**Schizosaccharomyces pombe Exocyst complex component sec15 (sec15)**

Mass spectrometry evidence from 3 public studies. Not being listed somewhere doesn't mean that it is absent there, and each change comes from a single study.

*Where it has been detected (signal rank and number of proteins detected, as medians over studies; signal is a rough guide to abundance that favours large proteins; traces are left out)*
cultured cells  no. 2300 of 3600 (1 study)

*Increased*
fission yeast p41-nmt1:slp1 cells grown in EMM; thiamine (6 h, slp1 repression) vs 0 h: quantified only in 6 h thiamine (n=4)
Schizosaccharomyces pombe whole-cell lysates; phosphate-free medium for 4 h vs before starvation: 1.3×
Schizosaccharomyces pombe whole-cell lysates; phosphate-free medium for 8 h vs before starvation: 1.4×
Schizosaccharomyces pombe whole-cell lysates; phosphate-free medium for 12 h vs before starvation: 1.4×